== Whole-cell proteome of mouse embryonic stem cells carrying a degradable SRCAP [1-443 of 4881] ==

Mouse CGR8 embryonic stem cells were engineered so that the endogenous chromatin remodeler SRCAP carries a YPet fluorescent tag and an auxin-inducible degron, and they also express the plant F-box protein OsTIR1. SRCAP is the catalytic ATPase of the complex that loads the histone variant H2A.Z into nucleosomes. In this control state the cells were grown in serum with LIF and kept in auxinole, an auxin antagonist that prevents background degradation of SRCAP, before whole-cell lysates were analysed.

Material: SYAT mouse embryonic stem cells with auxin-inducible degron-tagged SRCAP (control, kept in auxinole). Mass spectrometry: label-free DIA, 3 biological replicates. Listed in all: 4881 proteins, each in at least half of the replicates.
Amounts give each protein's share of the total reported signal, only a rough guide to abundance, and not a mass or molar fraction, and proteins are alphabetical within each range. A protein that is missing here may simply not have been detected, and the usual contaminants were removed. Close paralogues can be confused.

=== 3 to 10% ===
Symbol	Accession	Name
H2bc1	P70696	Histone H2B type 1-A

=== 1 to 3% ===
Gene	Accession	Name
Actg1	P63260	Actin, cytoplasmic 2
H1-1	P43275	Histone H1.1
H2ac21	Q64522	Histone H2A type 2-B
H2ac4/H2ac6/H2ac7/…	C0HKE1	Histone H2A type 1-B
H2bc18	Q64525	Histone H2B type 2-B
H3-5/H3-3a	P02301	Histone H3.3C
H4c1	P62806	Histone H4
Hsp90ab1	P11499	Heat shock protein HSP 90-beta
Ppia	P17742	Peptidyl-prolyl cis-trans isomerase A
Rps3	P62908	Small ribosomal subunit protein uS3

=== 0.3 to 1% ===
Gene name	Protein id	Name
Eef1a1	P10126	Elongation factor 1-alpha 1
Eef2	P58252	Elongation factor 2
Eno1	P17182	Alpha-enolase
Gapdh	P16858	Glyceraldehyde-3-phosphate dehydrogenase
H1-5	P43276	Histone H1.5
Hnrnpa1	P49312	Heterogeneous nuclear ribonucleoprotein A1
Hnrnpd	Q60668	Heterogeneous nuclear ribonucleoprotein D0
Hnrnpk	P61979	Heterogeneous nuclear ribonucleoprotein K
Hnrnpu	Q8VEK3	Heterogeneous nuclear ribonucleoprotein U
Hsp90aa1	P07901	Heat shock protein HSP 90-alpha
Hspa8	P63017	Heat shock cognate 71 kDa protein
Hspe1	Q64433	10 kDa heat shock protein, mitochondrial
Ldha	P06151	L-lactate dehydrogenase A chain
Mif	P34884	Macrophage migration inhibitory factor
Ncl	P09405	Nucleolin
Nme1	P15532	Nucleoside diphosphate kinase A
Pfn1	P62962	Profilin-1
Pkm	P52480	Pyruvate kinase PKM
Prdx1	P35700	Peroxiredoxin-1
Rpl12	P35979	Large ribosomal subunit protein uL11
Rpl14	Q9CR57	Large ribosomal subunit protein eL14
Rpl17	Q9CPR4	Large ribosomal subunit protein uL22
Rpl26	P61255	Large ribosomal subunit protein uL24
Rpl27a	P14115	Large ribosomal subunit protein uL15
Rpl38	Q9JJI8	Large ribosomal subunit protein eL38
Rpl6	P47911	Large ribosomal subunit protein eL6
Rpl7a	P12970	Large ribosomal subunit protein eL8
Rplp1	P47955	Large ribosomal subunit protein P1
Rps16	P14131	Small ribosomal subunit protein uS9
Rps19	Q9CZX8	Small ribosomal subunit protein eS19
Rps25	P62852	Small ribosomal subunit protein eS25
Rps27a	P62983	Ubiquitin-ribosomal protein eS31 fusion protein
Trim28	Q62318	Transcription intermediary factor 1-beta
Tuba1c	P68373	Tubulin alpha-1C chain
Tubb4b	P68372	Tubulin beta-4B chain
Tubb5	P99024	Tubulin beta-5 chain

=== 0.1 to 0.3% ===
Gene	Protein id	Protein
Actc1	P68033	Actin, alpha cardiac muscle 1
Akr1b1	P45376	Aldo-keto reductase family 1 member B1
Aldoa	P05064	Fructose-bisphosphate aldolase A
Atp5f1a	Q03265	ATP synthase F(1) complex subunit alpha, mitochondrial
Atp5f1b	P56480	ATP synthase F(1) complex catalytic subunit beta, mitochondrial
Calm1/Calm2/Calm3	P0DP26	Calmodulin-1
Calr	P14211	Calreticulin
Cct2	P80314	T-complex protein 1 subunit beta
Cct3	P80318	T-complex protein 1 subunit gamma
Cct5	P80316	T-complex protein 1 subunit epsilon
Cct6a	P80317	T-complex protein 1 subunit zeta
Cct8	P42932	T-complex protein 1 subunit theta
Cfl1	P18760	Cofilin-1
Ddx21	Q9JIK5	Nucleolar RNA helicase 2
Ddx39b	Q9Z1N5	Spliceosome RNA helicase Ddx39b
Ddx5	Q61656	Probable ATP-dependent RNA helicase DDX5
Dstn	Q9R0P5	Destrin
Eef1b	O70251	Elongation factor 1-beta
Eef1g	Q9D8N0	Elongation factor 1-gamma
Eif4a1	P60843	Eukaryotic initiation factor 4A-I
Eif5a	P63242	Eukaryotic translation initiation factor 5A-1
Enoph1	Q8BGB7	Enolase-phosphatase E1
Fau	P62862	Ubiquitin-like FUBI-ribosomal protein eS30 fusion protein
Fus	P56959	RNA-binding protein FUS
G3bp1	P97855	Ras GTPase-activating protein-binding protein 1
H1-2	P15864	Histone H1.2
H1-4	P43274	Histone H1.4
H2az1/H2az2	P0C0S6	Histone H2A.Z
Hint1	P70349	Adenosine 5'-monophosphoramidase HINT1
Hmgb2	P30681	High mobility group protein B2
Hnrnpa3	Q8BG05	Heterogeneous nuclear ribonucleoprotein A3
Hnrnpab	Q99020	Heterogeneous nuclear ribonucleoprotein A/B
Hnrnpc	Q9Z204	Heterogeneous nuclear ribonucleoproteins C1/C2
Hnrnpl	Q8R081	Heterogeneous nuclear ribonucleoprotein L
Hnrnpm	Q9D0E1	Heterogeneous nuclear ribonucleoprotein M
Hsp90b1	P08113	Endoplasmin
Hspa5	P20029	Endoplasmic reticulum chaperone BiP
Hspa9	P38647	Stress-70 protein, mitochondrial
Hspd1	P63038	60 kDa heat shock protein, mitochondrial
Igf2bp1	O88477	Insulin-like growth factor 2 mRNA-binding protein 1
Macroh2a1	Q9QZQ8	Core histone macro-H2A.1
Mapk1	P63085	Mitogen-activated protein kinase 1
Mdh2	P08249	Malate dehydrogenase, mitochondrial
Nap1l1	P28656	Nucleosome assembly protein 1-like 1
Nme2	Q01768	Nucleoside diphosphate kinase B
Npm1	Q61937	Nucleophosmin
Pa2g4	P50580	Proliferation-associated protein 2G4
Pabpc1	P29341	Polyadenylate-binding protein 1
Parp1	P11103	Poly [ADP-ribose] polymerase 1
Pcbp1	P60335	Poly(rC)-binding protein 1
Pebp1	P70296	Phosphatidylethanolamine-binding protein 1
Pgam1	Q9DBJ1	Phosphoglycerate mutase 1
Pgk1	P09411	Phosphoglycerate kinase 1
Phgdh	Q61753	D-3-phosphoglycerate dehydrogenase
Ppid	Q9CR16	Peptidyl-prolyl cis-trans isomerase D
Prdx4	O08807	Peroxiredoxin-4
Ptbp1	P17225	Polypyrimidine tract-binding protein 1
Ran	P62827	GTP-binding nuclear protein Ran
Rbbp7	Q60973	Histone-binding protein RBBP7
Rpl10	Q6ZWV3	Large ribosomal subunit protein uL16
Rpl10a	P53026	Large ribosomal subunit protein uL1
Rpl11	Q9CXW4	Large ribosomal subunit protein uL5
Rpl13	P47963	Large ribosomal subunit protein eL13
Rpl13a	P19253	Large ribosomal subunit protein uL13
Rpl18	P35980	Large ribosomal subunit protein eL18
Rpl21	O09167	Large ribosomal subunit protein eL21
Rpl22	P67984	Large ribosomal subunit protein eL22
Rpl23a	P62751	Large ribosomal subunit protein uL23
Rpl24	Q8BP67	Large ribosomal subunit protein eL24
Rpl27	P61358	Large ribosomal subunit protein eL27
Rpl30	P62889	Large ribosomal subunit protein eL30
Rpl31	P62900	Large ribosomal subunit protein eL31
Rpl32	P62911	Large ribosomal subunit protein eL32
Rpl35	Q6ZWV7	Large ribosomal subunit protein uL29
Rpl35a	O55142	Large ribosomal subunit protein eL33
Rpl36	P47964	Large ribosomal subunit protein eL36
Rpl4	Q9D8E6	Large ribosomal subunit protein uL4
Rpl5	P47962	Large ribosomal subunit protein uL18
Rpl7	P14148	Large ribosomal subunit protein uL30
Rpl9	P51410	Large ribosomal subunit protein uL6
Rplp0	P14869	Large ribosomal subunit protein uL10
Rplp2	P99027	Large ribosomal subunit protein P2
Rps11	P62281	Small ribosomal subunit protein uS17
Rps12	P63323	Small ribosomal subunit protein eS12
Rps13	P62301	Small ribosomal subunit protein uS15
Rps14	P62264	Small ribosomal subunit protein uS11
Rps15a	P62245	Small ribosomal subunit protein uS8
Rps17	P63276	Small ribosomal subunit protein eS17
Rps18	P62270	Small ribosomal subunit protein uS13
Rps2	P25444	Small ribosomal subunit protein uS5
Rps20	P60867	Small ribosomal subunit protein uS10
Rps24	P62849	Small ribosomal subunit protein eS24
Rps27l	Q6ZWY3	Small ribosomal subunit protein eS27-like
Rps3a	P97351	Small ribosomal subunit protein eS1
Rps4x	P62702	Small ribosomal subunit protein eS4
Rps6	P62754	Small ribosomal subunit protein eS6
Rps7	P62082	Small ribosomal subunit protein eS7
Rps8	P62242	Small ribosomal subunit protein eS8
Rps9	Q6ZWN5	Small ribosomal subunit protein uS4
Rpsa	P14206	Small ribosomal subunit protein uS2
Ruvbl1	P60122	RuvB-like 1
Snrpd3	P62320	Small nuclear ribonucleoprotein Sm D3
Snu13	Q9D0T1	NHP2-like protein 1
Srsf1	Q6PDM2	Serine/arginine-rich splicing factor 1
St13	Q99L47	Hsc70-interacting protein
Stip1	Q60864	Stress-induced-phosphoprotein 1
Tpi1	P17751	Triosephosphate isomerase
Tuba4a	P68368	Tubulin alpha-4A chain
Vdac1	Q60932	Non-selective voltage-gated ion channel VDAC1
Ywhae	P62259	14-3-3 protein epsilon

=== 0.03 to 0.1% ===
Gene	Accession	Description
Abcf2	Q99LE6	ATP-binding cassette sub-family F member 2
Acin1	Q9JIX8	Apoptotic chromatin condensation inducer in the nucleus
Acly	Q91V92	ATP-citrate synthase
Actl6a	Q9Z2N8	Actin-like protein 6A
Actn4	P57780	Alpha-actinin-4
Adh5	P28474	Alcohol dehydrogenase class-3
Ahcy	P50247	Adenosylhomocysteinase
Ahnak	E9Q616	AHNAK nucleoprotein (desmoyokin)
Alyref	O08583	THO complex subunit 4
Anp32a	O35381	Acidic leucine-rich nuclear phosphoprotein 32 family member A
Anp32e	P97822	Acidic leucine-rich nuclear phosphoprotein 32 family member E
Apex1	P28352	DNA repair nuclease/redox regulator APEX1
Api5	O35841	Apoptosis inhibitor 5
Arhgdia	Q99PT1	Rho GDP-dissociation inhibitor 1
Arl2	Q9D0J4	ADP-ribosylation factor-like protein 2
Asns	Q61024	Asparagine synthetase [glutamine-hydrolyzing]
Atic	Q9CWJ9	Bifunctional purine biosynthesis protein ATIC
Atox1	O08997	Copper transport protein ATOX1
Atp5me	Q06185	ATP synthase F(0) complex subunit e, mitochondrial
Atp5po	Q9DB20	ATP synthase peripheral stalk subunit OSCP, mitochondrial
Banf1	O54962	Barrier-to-autointegration factor
Baz1b	Q9Z277	Tyrosine-protein kinase BAZ1B
Bcat1	P24288	Branched-chain-amino-acid aminotransferase, cytosolic
Blmh	Q8R016	Bleomycin hydrolase
Bms1	Q6PGF5	BMS1 homolog, ribosome assembly protein (Yeast)
Bop1	P97452	Ribosome biogenesis protein BOP1
Brix1	Q9DCA5	Ribosome biogenesis protein BRX1 homolog
Cacybp	Q9CXW3	Calcyclin-binding protein
Cad	B2RQC6	Multifunctional protein CAD
Cand1	Q6ZQ38	Cullin-associated NEDD8-dissociated protein 1
Canx	P35564	Calnexin
Caprin1	Q60865	Caprin-1
Cars1	Q9ER72	Cysteine--tRNA ligase, cytoplasmic
Cbx3	P23198	Chromobox protein homolog 3
Cct4	P80315	T-complex protein 1 subunit delta
Cct7	P80313	T-complex protein 1 subunit eta
Cdc37	Q61081	Hsp90 co-chaperone Cdc37
Chd4	Q6PDQ2	Chromodomain-helicase-DNA-binding protein 4
Ciapin1	Q8WTY4	Anamorsin
Ckb	Q04447	Creatine kinase B-type
Cltc	Q68FD5	Clathrin heavy chain 1
Cnn3	Q9DAW9	Calponin-3
Cox5a	P12787	Cytochrome c oxidase subunit 5A, mitochondrial
Cs	Q9CZU6	Citrate synthase, mitochondrial
Ctsd	P18242	Cathepsin D
Cycs	P62897	Cytochrome c, somatic
Dbi	P31786	Acyl-CoA-binding protein
Ddx39a	Q8VDW0	ATP-dependent RNA helicase DDX39A
Ddx3x	Q62167	ATP-dependent RNA helicase DDX3X
Dhfr	P00375	Dihydrofolate reductase
Dhx15	O35286	ATP-dependent RNA helicase DHX15
Dhx9	O70133	ATP-dependent RNA helicase A
Dkc1	Q9ESX5	H/ACA ribonucleoprotein complex subunit DKC1
Dnmt3b	O88509	DNA (cytosine-5)-methyltransferase 3B
Dnmt3l	Q9CWR8	DNA (cytosine-5)-methyltransferase 3-like
Dppa4	Q8CCG4	Developmental pluripotency-associated protein 4
Eef1d	P57776	Elongation factor 1-delta
Eftud2	O08810	116 kDa U5 small nuclear ribonucleoprotein component
Eif1	P48024	Eukaryotic translation initiation factor 1
Eif2s1	Q6ZWX6	Eukaryotic translation initiation factor 2 subunit 1
Eif2s2	Q99L45	Eukaryotic translation initiation factor 2 subunit 2
Eif2s3x	Q9Z0N1	Eukaryotic translation initiation factor 2 subunit 3, X-linked
Eif3a	P23116	Eukaryotic translation initiation factor 3 subunit A
Eif3c	Q8R1B4	Eukaryotic translation initiation factor 3 subunit C
Eif3f	Q9DCH4	Eukaryotic translation initiation factor 3 subunit F
Eif4a3	Q91VC3	Eukaryotic initiation factor 4A-III
Eif4g1	Q6NZJ6	Eukaryotic translation initiation factor 4 gamma 1
Eif5	P59325	Eukaryotic translation initiation factor 5
Elavl1	P70372	ELAV-like protein 1
Elob	P62869	Elongin-B
Eprs1	Q8CGC7	Bifunctional glutamate/proline--tRNA ligase
Etf1	Q8BWY3	Eukaryotic peptide chain release factor subunit 1
Ezr	P26040	Ezrin
Farsb	Q9WUA2	Phenylalanine--tRNA ligase beta subunit
Fbl	P35550	rRNA 2'-O-methyltransferase fibrillarin
Fh	P97807	Fumarate hydratase, mitochondrial
Fkbp1a	P26883	Peptidyl-prolyl cis-trans isomerase FKBP1A
Fkbp3	Q62446	Peptidyl-prolyl cis-trans isomerase FKBP3
Fkbp4	P30416	Peptidyl-prolyl cis-trans isomerase FKBP4
Flnb	Q80X90	Filamin-B
Fscn1	Q61553	Fascin
Fubp1	Q91WJ8	Far upstream element-binding protein 1
Gar1	Q9CY66	H/ACA ribonucleoprotein complex subunit 1
Gars1	Q9CZD3	Glycine--tRNA ligase
Gart	Q64737	Trifunctional purine biosynthetic protein adenosine-3
Gdi2	Q61598	Rab GDP dissociation inhibitor beta
Get3	O54984	ATPase GET3
Gldc	Q91W43	Glycine dehydrogenase (decarboxylating), mitochondrial
Glo1	Q9CPU0	Lactoylglutathione lyase
Gm49416	A0A087WRC2	Predicted gene, 49416
Gnl3	Q8CI11	Guanine nucleotide-binding protein-like 3
Got2	P05202	Aspartate aminotransferase, mitochondrial
Gsr	P47791	Glutathione reductase, mitochondrial
Gsta4	P24472	Glutathione S-transferase A4
Gtpbp4	Q99ME9	GTP-binding protein 4
Hdgf	P51859	Hepatoma-derived growth factor
Hmgb1	P63158	High mobility group protein B1
Hnrnpa0	Q9CX86	Heterogeneous nuclear ribonucleoprotein A0
Hnrnpa2b1	O88569	Heterogeneous nuclear ribonucleoproteins A2/B1
Hnrnpdl	Q9Z130	Heterogeneous nuclear ribonucleoprotein D-like
Hnrnpf	Q9Z2X1	Heterogeneous nuclear ribonucleoprotein F
Hnrnph1	O35737	Heterogeneous nuclear ribonucleoprotein H
Hprt1	P00493	Hypoxanthine-guanine phosphoribosyltransferase
Hspa4	Q61316	Heat shock 70 kDa protein 4
Hspb1	P14602	Heat shock protein beta-1
Hsph1	Q61699	Heat shock protein 105 kDa
Iars1	Q8BU30	Isoleucine--tRNA ligase, cytoplasmic
Ide	Q9JHR7	Insulin-degrading enzyme
Igf2bp3	Q9CPN8	Insulin-like growth factor 2 mRNA-binding protein 3
Ilf3	Q9Z1X4	Interleukin enhancer-binding factor 3
Impdh2	P24547	Inosine-5'-monophosphate dehydrogenase 2
Ipo5	Q8BKC5	Importin-5
Khdrbs1	Q60749	KH domain-containing, RNA-binding, signal transduction-associated protein 1
Kpna2	P52293	Importin subunit alpha-1
Kpna3	O35344	Importin subunit alpha-4
Kpnb1	P70168	Importin subunit beta-1
L1td1	Q587J6	LINE-1 type transposase domain-containing protein 1
Lap3	Q9CPY7	Cytosol aminopeptidase
Larp1	Q6ZQ58	La-related protein 1
Lars1	Q8BMJ2	Leucine--tRNA ligase, cytoplasmic
Lin28a	Q8K3Y3	Protein lin-28 homolog A
Lmnb1	P14733	Lamin-B1
Lrrc59	Q922Q8	Leucine-rich repeat-containing protein 59
Lsm2	O35900	U6 snRNA-associated Sm-like protein LSm2
Lsm4	Q9QXA5	U6 snRNA-associated Sm-like protein LSm4
Mad1l1	Q9WTX8	Mitotic spindle assembly checkpoint protein MAD1
Mat2b	Q99LB6	Methionine adenosyltransferase 2 subunit beta
Matr3	Q8K310	Matrin-3
Mcm3	P25206	DNA replication licensing factor MCM3
Mcm5	P49718	DNA replication licensing factor MCM5
Mdh1	P14152	Malate dehydrogenase, cytoplasmic
Mrto4	Q9D0I8	mRNA turnover protein 4 homolog
Msh2	P43247	DNA mismatch repair protein Msh2
Msh6	P54276	DNA mismatch repair protein Msh6
Mthfd1	Q922D8	C-1-tetrahydrofolate synthase, cytoplasmic
Mybbp1a	Q7TPV4	Myb-binding protein 1A
Myef2	Q8C854	Myelin expression factor 2
Myh9	Q8VDD5	Myosin-9
Myl6	Q60605	Myosin light polypeptide 6
Naca	P70670	Nascent polypeptide-associated complex subunit alpha, muscle-specific form
Nasp	Q99MD9	Nuclear autoantigenic sperm protein
Nifk	Q91VE6	MKI67 FHA domain-interacting nucleolar phosphoprotein
Nmt1	O70310	Glycylpeptide N-tetradecanoyltransferase 1
Nolc1	E9Q5C9	Nucleolar and coiled-body phosphoprotein 1
Nono	Q99K48	Non-POU domain-containing octamer-binding protein
Nop10	Q9CQS2	H/ACA ribonucleoprotein complex subunit 3
Nop2	Q922K7	28S rRNA (cytosine-C(5))-methyltransferase
Nop56	Q9D6Z1	Nucleolar protein 56
Nsun2	Q1HFZ0	RNA cytosine C(5)-methyltransferase NSUN2
Nudc	O35685	Nuclear migration protein nudC
Nudt21	Q9CQF3	Cleavage and polyadenylation specificity factor subunit 5
Nup50	Q9JIH2	Nuclear pore complex protein Nup50
Nup93	Q8BJ71	Nuclear pore complex protein Nup93
Nutf2	P61971	Nuclear transport factor 2
Ola1	Q9CZ30	Obg-like ATPase 1
P4hb	P09103	Protein disulfide-isomerase
Paics	Q9DCL9	Bifunctional phosphoribosylaminoimidazole carboxylase/phosphoribosylaminoimidazole succinocarboxamide synthetase
Park7	Q99LX0	Parkinson disease protein 7 homolog
Pcbp2	Q61990	Poly(rC)-binding protein 2
Pcna	P17918	Proliferating cell nuclear antigen
Pdcd11	Q6NS46	Protein RRP5 homolog
Pdcd5	P56812	Programmed cell death protein 5
Pdhb	Q9D051	Pyruvate dehydrogenase E1 component subunit beta, mitochondrial
Pdia3	P27773	Protein disulfide-isomerase A3
Pdia6	Q922R8	Protein disulfide-isomerase A6
Pfdn2	O70591	Prefoldin subunit 2
Pgls	Q9CQ60	6-phosphogluconolactonase
Phb1	P67778	Prohibitin 1
Ppa1	Q9D819	Inorganic pyrophosphatase
Ppp2ca	P63330	Serine/threonine-protein phosphatase 2A catalytic subunit alpha isoform
Ppp2r1a	Q76MZ3	Serine/threonine-protein phosphatase 2A 65 kDa regulatory subunit A alpha isoform
Prdx2	Q61171	Peroxiredoxin-2
Prdx6	O08709	Peroxiredoxin-6
Prpf19	Q99KP6	Pre-mRNA-processing factor 19
Prpf40a	Q9R1C7	Pre-mRNA-processing factor 40 homolog A
Prpf6	Q91YR7	Pre-mRNA-processing factor 6
Prpf8	Q99PV0	Pre-mRNA-processing-splicing factor 8
Psat1	Q99K85	Phosphoserine aminotransferase
Psip1	Q99JF8	PC4 and SFRS1-interacting protein
Psma1	Q9R1P4	Proteasome subunit alpha type-1
Psma5	Q9Z2U1	Proteasome subunit alpha type-5
Psma6	Q9QUM9	Proteasome subunit alpha type-6
Psma7	Q9Z2U0	Proteasome subunit alpha type-7
Psmb6	Q60692	Proteasome subunit beta type-6
Psmc2	P46471	26S proteasome regulatory subunit 7
Psmc3	O88685	26S proteasome regulatory subunit 6A
Psmc5	P62196	26S proteasome regulatory subunit 8
Psmd4	O35226	26S proteasome non-ATPase regulatory subunit 4
Psmd8	Q9CX56	26S proteasome non-ATPase regulatory subunit 8
Psme1	P97371	Proteasome activator complex subunit 1
Psme3	P61290	Proteasome activator complex subunit 3
Ptges3	Q9R0Q7	Prostaglandin E synthase 3
Ptpn14	Q62130	Tyrosine-protein phosphatase non-receptor type 14
Puf60	Q3UEB3	Poly(U)-binding-splicing factor PUF60
Rab1a	P62821	Ras-related protein Rab-1A
Rab1b	Q9D1G1	Ras-related protein Rab-1B
Rack1	P68040	Small ribosomal subunit protein RACK1
Ranbp1	P34022	Ran-specific GTPase-activating protein
Ranbp2	Q9ERU9	E3 SUMO-protein ligase RanBP2
Rangap1	P46061	Ran GTPase-activating protein 1
Rbm34	Q8C5L7	RNA-binding protein 34
Rbm39	Q8VH51	RNA-binding protein 39
Rbmxl1	Q91VM5	RNA binding motif protein, X-linked-like-1
Rbmxl2	Q9DAE2	RNA-binding motif protein, X-linked-like 2
Rbpms	Q9WVB0	RNA-binding protein with multiple splicing
Rcc2	Q8BK67	Protein RCC2
Rif1	Q6PR54	Telomere-associated protein RIF1
Rnps1	Q99M28	RNA-binding protein with serine-rich domain 1
Rpf2	Q9JJ80	Ribosome production factor 2 homolog
Rpl15	Q9CZM2	Large ribosomal subunit protein eL15
Rpl18a	P62717	Large ribosomal subunit protein eL20
Rpl19	P84099	Large ribosomal subunit protein eL19
Rpl23	P62830	Large ribosomal subunit protein uL14
Rpl3	P27659	Large ribosomal subunit protein uL3
Rpl34	Q9D1R9	Large ribosomal subunit protein eL34
Rpl36a	P83882	Large ribosomal subunit protein eL42
Rpl37a	P61514	Large ribosomal subunit protein eL43
Rpl8	P62918	Large ribosomal subunit protein uL2
Rps10	P63325	Small ribosomal subunit protein eS10
Rps15	P62843	Small ribosomal subunit protein uS19
Rps21	Q9CQR2	Small ribosomal subunit protein eS21
Rps23	P62267	Small ribosomal subunit protein uS12
Rps29	P62274	Small ribosomal subunit protein uS14
Rrm1	P07742	Ribonucleoside-diphosphate reductase large subunit
Rrp1b	Q91YK2	Ribosomal RNA processing protein 1 homolog B
Rsl1d1	Q8BVY0	Ribosomal L1 domain-containing protein 1
Rtcb	Q99LF4	RNA-splicing ligase RtcB homolog
Sae1	Q9R1T2	SUMO-activating enzyme subunit 1
Sap18	O55128	Histone deacetylase complex subunit SAP18
Sarnp	Q9D1J3	SAP domain-containing ribonucleoprotein
Serbp1	Q9CY58	SERPINE1 mRNA-binding protein 1
Set	Q9EQU5	Protein SET
Sf1	Q64213	Splicing factor 1
Sf3b6	P59708	Splicing factor 3B subunit 6
Sfpq	Q8VIJ6	Splicing factor, proline- and glutamine-rich
Shmt2	Q9CZN7	Serine hydroxymethyltransferase, mitochondrial
Slc25a3	Q8VEM8	Solute carrier family 25 member 3
Slc25a4	P48962	ADP/ATP translocase 1
Slc25a5	P51881	ADP/ATP translocase 2
Slc3a2	P10852	Amino acid transporter heavy chain SLC3A2
Smarca5	Q91ZW3	SWI/SNF-related matrix-associated actin-dependent regulator of chromatin subfamily A member 5
Smarcc1	P97496	SWI/SNF complex subunit SMARCC1
Snd1	Q78PY7	Staphylococcal nuclease domain-containing protein 1
Snrpb/Snrpn	P27048	Small nuclear ribonucleoprotein-associated protein B
Snrpd2	P62317	Small nuclear ribonucleoprotein Sm D2
Sod1	P08228	Superoxide dismutase [Cu-Zn]
Srm	Q64674	Spermidine synthase
Srrm1	Q52KI8	Serine/arginine repetitive matrix protein 1
Srrm2	Q8BTI8	Serine/arginine repetitive matrix protein 2
Srsf10	Q9R0U0	Serine/arginine-rich splicing factor 10
Srsf3	P84104	Serine/arginine-rich splicing factor 3
Srsf6	Q3TWW8	Serine/arginine-rich splicing factor 6
Srsf7	Q8BL97	Serine/arginine-rich splicing factor 7
Ssb	P32067	Lupus La protein homolog
Ssrp1	Q08943	FACT complex subunit SSRP1
Stmn1	P54227	Stathmin
Sub1	P11031	Activated RNA polymerase II transcriptional coactivator p15
Sumo1	P63166	Small ubiquitin-related modifier 1
Supt16h	Q920B9	FACT complex subunit SPT16
Syncrip	Q7TMK9	Heterogeneous nuclear ribonucleoprotein Q
Taldo1	Q93092	Transaldolase
Tardbp	Q921F2	TAR DNA-binding protein 43
Tcp1	P11983	T-complex protein 1 subunit alpha
Tkt	P40142	Transketolase
Tmpo	Q61029	Lamina-associated polypeptide 2, isoforms beta/delta/epsilon/gamma
Top1	Q04750	DNA topoisomerase 1
Top2a	Q01320	DNA topoisomerase 2-alpha
Tpm3	P21107	Tropomyosin alpha-3 chain
Tpt1	P63028	Translationally-controlled tumor protein
Trap1	Q9CQN1	Heat shock protein 75 kDa, mitochondrial
Txn	P10639	Thioredoxin
Txndc17	Q9CQM5	Thioredoxin domain-containing protein 17
Txnl1	Q8CDN6	Thioredoxin-like protein 1
U2af2	P26369	Splicing factor U2AF 65 kDa subunit
Uba1	Q02053	Ubiquitin-like modifier-activating enzyme 1
Uba2	Q9Z1F9	SUMO-activating enzyme subunit 2
Ube2i	P63280	SUMO-conjugating enzyme UBC9
Ube2k	P61087	Ubiquitin-conjugating enzyme E2 K
Ube2n	P61089	Ubiquitin-conjugating enzyme E2 N
Ufm1	P61961	Ubiquitin-fold modifier 1
Vcp	Q01853	Transitional endoplasmic reticulum ATPase
Vdac2	Q60930	Non-selective voltage-gated ion channel VDAC2
Wdr43	Q6ZQL4	WD repeat-containing protein 43
Xrn2	Q9DBR1	5'-3' exoribonuclease 2
Ywhag	P61982	14-3-3 protein gamma
Ywhaz	P63101	14-3-3 protein zeta/delta

The most abundant proteins are the ones expected in fast-growing cultured cells: core and linker histones, cytoplasmic actin, HSP90 and HSC70 chaperones, translation factors, ribosomal proteins and glycolytic enzymes such as enolase, pyruvate kinase and lactate dehydrogenase A. The chromatin corepressor TRIM28 ranks high, which fits its known abundance in embryonic stem cells.